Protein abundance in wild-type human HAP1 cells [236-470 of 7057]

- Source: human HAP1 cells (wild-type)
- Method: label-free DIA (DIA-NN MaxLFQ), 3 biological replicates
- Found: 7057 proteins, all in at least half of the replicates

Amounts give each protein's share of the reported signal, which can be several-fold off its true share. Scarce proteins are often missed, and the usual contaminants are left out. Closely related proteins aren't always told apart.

ALDH18A1 [P54886]: 610 ppm; RPL38 [P63173]: 610 ppm; SF3B2 [Q13435]: 600 ppm; RPLP2 [P05387]: 600 ppm; SLIRP [Q9GZT3]: 600 ppm; NACA [E9PAV3]: 600 ppm; DDX39B [Q13838]: 590 ppm; SSR4 [P51571]: 590 ppm; RBM14 [Q96PK6]: 590 ppm; PRDX2 [P32119]: 580 ppm; SLC25A6 [P12236]: 580 ppm; GNAI3 [P08754]: 580 ppm; HNRNPH2 [P55795]: 580 ppm; SRP14 [P37108]: 580 ppm; ST13 [P50502]: 570 ppm; RPS27/RPS27L [P42677]: 570 ppm.
ECHS1 [P30084]: 570 ppm; ETFA [P13804]: 570 ppm; NES [P48681]: 570 ppm; NAT10 [Q9H0A0]: 570 ppm; RPL18A [Q02543]: 560 ppm; HSD17B4 [P51659]: 560 ppm; SRSF6 [Q13247]: 560 ppm; RAB11A/RAB11B [P62491]: 550 ppm; GPI [P06744]: 550 ppm; PDIA4 [P13667]: 550 ppm; GNA13 [Q14344]: 550 ppm; XRCC5 [P13010]: 550 ppm; RPL21 [P46778]: 550 ppm; SNRPGP15/SNRPG [A8MWD9]: 550 ppm; SF1 [Q15637]: 550 ppm; TKT [P29401]: 550 ppm.
RPL5 [P46777]: 550 ppm; BCAP31 [P51572]: 550 ppm; HNRNPH3 [P31942]: 540 ppm; PA2G4 [Q9UQ80]: 540 ppm; SNRPD2 [P62316]: 530 ppm; LMNB2 [Q03252]: 520 ppm; NOP58 [Q9Y2X3]: 520 ppm; ATP2A2 [P16615]: 520 ppm; SSBP1 [Q04837]: 510 ppm; HNRNPDL [O14979]: 510 ppm; FH [P07954]: 510 ppm; RPS23 [P62266]: 510 ppm; SEC61G [P60059]: 500 ppm; CYCS [P99999]: 500 ppm; SLC1A5 [Q15758]: 500 ppm; SSRP1 [Q08945]: 500 ppm.
IMMT [Q16891]: 490 ppm; EFTUD2 [Q15029]: 490 ppm; PGRMC1 [O00264]: 490 ppm; HNRNPF [P52597]: 490 ppm; EEF1B2 [P24534]: 490 ppm; RHOC/RHOA [P08134]: 490 ppm; AIFM1 [O95831]: 490 ppm; TOMM40 [O96008]: 490 ppm; ACTN4 [O43707]: 490 ppm; PHGDH [O43175]: 480 ppm; PAICS [P22234]: 480 ppm; OXCT1 [P55809]: 480 ppm; PRPS2/PRPS1 [P11908]: 480 ppm; MYL6B/MYL6 [P14649]: 480 ppm; MYH9 [P35579]: 480 ppm; RPS26 [P62854]: 480 ppm.
RPL6 [Q02878]: 480 ppm; RPS10 [P46783]: 480 ppm; HNRNPAB [Q99729]: 470 ppm; RPL15 [P61313]: 470 ppm; UQCRFS1 [P47985]: 470 ppm; RPL10A [P62906]: 470 ppm; FKBP4 [Q02790]: 460 ppm; SET [Q01105]: 460 ppm; PRKDC [P78527]: 460 ppm; GTF2I [P78347]: 460 ppm; ETFB [P38117]: 450 ppm; CAPRIN1 [Q14444]: 450 ppm; XRCC6 [P12956]: 450 ppm; LMNA [P02545]: 450 ppm; EIF2A [Q9BY44]: 450 ppm; NDUFV2 [P19404]: 450 ppm.
MYL12B/MYL12A [O14950]: 450 ppm; SUCLG1 [P53597]: 450 ppm; NDUFA4 [O00483]: 450 ppm; NOP56 [O00567]: 450 ppm; FDFT1 [P37268]: 440 ppm; NDUFS3 [O75489]: 440 ppm; PDHA1 [P08559]: 440 ppm; EIF5A [P63241]: 440 ppm; MAGOH [P61326]: 440 ppm; YWHAQ [P27348]: 440 ppm; MATR3 [P43243]: 440 ppm; STMN1 [P16949]: 440 ppm; ATP1A1 [P05023]: 430 ppm; SNRPA1 [P09661]: 430 ppm; EIF4A2 [Q14240]: 430 ppm; RSL1D1 [O76021]: 430 ppm.
SRSF2 [Q01130]: 430 ppm; NME2 [P22392]: 430 ppm; TFAM [Q00059]: 430 ppm; TXNDC12 [O95881]: 430 ppm; RAB10 [P61026]: 420 ppm; CCT5 [P48643]: 420 ppm; TRA2A [Q13595]: 420 ppm; EMD [P50402]: 420 ppm; RPL32 [P62910]: 420 ppm; SLC25A4/SLC25A6 [P12235]: 410 ppm; MYH10 [P35580]: 410 ppm; HSD17B12 [Q53GQ0]: 410 ppm; RPL29 [P47914]: 410 ppm; EIF3E [P60228]: 410 ppm; AK2 [P54819]: 410 ppm; EIF6 [P56537]: 410 ppm.
CSE1L [P55060]: 410 ppm; PDHB [P11177]: 410 ppm; EIF3A [Q14152]: 410 ppm; RBM39 [Q14498]: 400 ppm; SLC7A5 [Q01650]: 400 ppm; TAGLN2 [P37802]: 400 ppm; TPM3/TPM2/TPM1/… [P06753]: 400 ppm; ATP5MF [P56134]: 400 ppm; DDX6 [P26196]: 400 ppm; TMED10 [P49755]: 400 ppm; PUF60 [Q9UHX1]: 400 ppm; GNB1 [P62873]: 390 ppm; ATAD3B/ATAD3A [Q5T9A4]: 390 ppm; RBMXL2/RBMX [O75526]: 390 ppm; PARP1 [P09874]: 390 ppm; CALU [O43852]: 390 ppm.
TMEM109 [Q9BVC6]: 390 ppm; UCHL1 [P09936]: 390 ppm; NUMA1 [Q14980]: 390 ppm; EBNA1BP2 [Q99848]: 380 ppm; HYOU1 [Q9Y4L1]: 380 ppm; CAND1 [Q86VP6]: 380 ppm; SNRPD1 [P62314]: 380 ppm; IPO5 [O00410]: 380 ppm; ATP5PD [O75947]: 380 ppm; TALDO1 [P37837]: 380 ppm; EZR [P15311]: 380 ppm; IMPDH2 [P12268]: 380 ppm; PRPF8 [Q6P2Q9]: 380 ppm; PSAT1 [Q9Y617]: 380 ppm; NUP50 [Q9UKX7]: 380 ppm; PDCD5 [O14737]: 380 ppm.
ACTA2/ACTG2/ACTC1/… [P62736]: 370 ppm; TIMM13 [Q9Y5L4]: 370 ppm; HMGB1 [P09429]: 370 ppm; PRPF19 [Q9UMS4]: 370 ppm; EMG1 [Q92979]: 370 ppm; ARL6IP5 [O75915]: 370 ppm; GDI2 [P50395]: 370 ppm; OSTC [Q9NRP0]: 370 ppm; MTHFD2 [P13995]: 360 ppm; KHDRBS1 [Q07666]: 360 ppm; SNRPA [P09012]: 360 ppm; SDHA [P31040]: 360 ppm; SRRM1 [Q8IYB3]: 360 ppm; SF3B1 [O75533]: 360 ppm; BUB3 [O43684]: 360 ppm; SARNP [P82979]: 360 ppm.
CSNK2B [P67870]: 360 ppm; RPL28 [P46779]: 350 ppm; MCM5 [P33992]: 350 ppm; ARPC4 [P59998]: 350 ppm; PGRMC2 [O15173]: 350 ppm; POR [P16435]: 350 ppm; EIF3F [O00303]: 350 ppm; G3BP1 [Q13283]: 350 ppm; RAB1B [Q9H0U4]: 350 ppm; PABPC4 [Q13310]: 350 ppm; MTHFD1L [Q6UB35]: 350 ppm; DLD [P09622]: 350 ppm; CHD4 [Q14839]: 350 ppm; CHERP [Q8IWX8]: 340 ppm; XRN2 [Q9H0D6]: 340 ppm; RCC1 [P18754]: 340 ppm.
ANP32A [P39687]: 340 ppm; C1QBP [Q07021]: 340 ppm; PRMT1 [Q99873]: 340 ppm; SURF4 [O15260]: 340 ppm; RPL10 [P27635]: 340 ppm; HSPA4 [P34932]: 340 ppm; EBP [Q15125]: 340 ppm; RPL34 [P49207]: 340 ppm; IMP3 [Q9NV31]: 340 ppm; ETF1 [P62495]: 330 ppm; UQCRC1 [P31930]: 330 ppm; ATP5F1C [P36542]: 330 ppm; BLMH [Q13867]: 330 ppm; SNRNP200 [O75643]: 330 ppm; MYBBP1A [Q9BQG0]: 330 ppm; TOP1 [P11387]: 330 ppm.
EIF4G1 [Q04637]: 330 ppm; IDH3A [P50213]: 330 ppm; ARPC3 [O15145]: 330 ppm; RAC3/RAC1 [P60763]: 330 ppm; RHOA [P61586]: 330 ppm; PSMC3 [P17980]: 330 ppm; TRMT112 [Q9UI30]: 330 ppm; DDX17 [Q92841]: 330 ppm; GMPS [P49915]: 330 ppm; PCBP2 [Q15366]: 320 ppm; DBN1 [Q16643]: 320 ppm; ESYT1 [Q9BSJ8]: 320 ppm; NUP210 [Q8TEM1]: 320 ppm; LAMP2 [P13473]: 320 ppm; NSDHL [Q15738]: 320 ppm; RPN2 [P04844]: 320 ppm.
DEK [P35659]: 320 ppm; RBM4B/RBM4 [Q9BQ04]: 320 ppm; DDX18 [Q9NVP1]: 320 ppm; CTSD [P07339]: 320 ppm; EIF2S1 [P05198]: 320 ppm; MAT2A [P31153]: 320 ppm; EIF3G [O75821]: 320 ppm; CYP51A1 [Q16850]: 320 ppm; HNRNPUL2 [Q1KMD3]: 320 ppm; MOGS [Q13724]: 320 ppm; TARDBP [Q13148]: 310 ppm; LAP3 [P28838]: 310 ppm; AHSA1 [O95433]: 310 ppm; ACO2 [Q99798]: 310 ppm; SAFB [Q15424]: 310 ppm; EIF3C [Q99613]: 310 ppm.
SRP9 [P49458]: 310 ppm; DUT [P33316]: 310 ppm; MCM6 [Q14566]: 310 ppm; SPTAN1 [Q13813]: 310 ppm; PPP2R1A [P30153]: 310 ppm; MCM7 [P33993]: 310 ppm; HLA-C [P10321]: 310 ppm; SUMO3/SUMO2 [P55854]: 300 ppm; CAD [P27708]: 300 ppm; APRT [P07741]: 300 ppm; CLIC1 [O00299]: 300 ppm.